# pckG Phosphoenolpyruvate carboxykinase [GTP] in Mycobacterium tuberculosis

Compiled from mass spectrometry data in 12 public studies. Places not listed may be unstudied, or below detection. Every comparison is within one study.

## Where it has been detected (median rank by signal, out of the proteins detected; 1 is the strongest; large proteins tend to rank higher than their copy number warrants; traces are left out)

cultured cells; no. 140 of 2000 (11 studies, middle half 120 to 240)

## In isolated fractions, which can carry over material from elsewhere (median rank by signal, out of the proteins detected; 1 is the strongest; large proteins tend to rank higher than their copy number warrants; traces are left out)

cultured cells, culture medium; no. 150 of 760 (2 studies, 140 to 160)

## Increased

zinc-limited vs zinc-replete medium — Mycobacterium tuberculosis H37Rv cultures in Sauton's medium — 4.1-fold (n=3)
streptomycin and telaprevir vs streptomycin alone — culture supernatant of Mycobacterium tuberculosis — 1.6-fold (n=3)

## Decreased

acid stress pH 4.5 vs pH 6.5 — culture filtrate of Mycobacterium tuberculosis clinical isolate S169 cultures — 2.6-fold (n=3)